Title: metR – HTH-type transcriptional regulator MetR in Pseudomonas aeruginosa

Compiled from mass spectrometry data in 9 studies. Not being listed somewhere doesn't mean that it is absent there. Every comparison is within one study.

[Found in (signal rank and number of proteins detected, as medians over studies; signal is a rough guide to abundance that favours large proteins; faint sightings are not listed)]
• cultured cells (Pseudomonas aeruginosa with Pseudomonas phage WCHPA-P1) — #1600 of 3400 (1 study)
• cultured cells — #1700 of 3800 (6 studies, 700 to 2600)
• pellicle biofilm — #1200 of 1800 (1 study)
• cultured cells (Pseudomonas aeruginosa with Pseudomonas phage phiKZ) — #1900 of 3300 (1 study)

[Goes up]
• oxaborole-resistant mutant 11 vs wild type [Pseudomonas aeruginosa cultured in LB medium to early stationary phase]: 1.7× (n=4)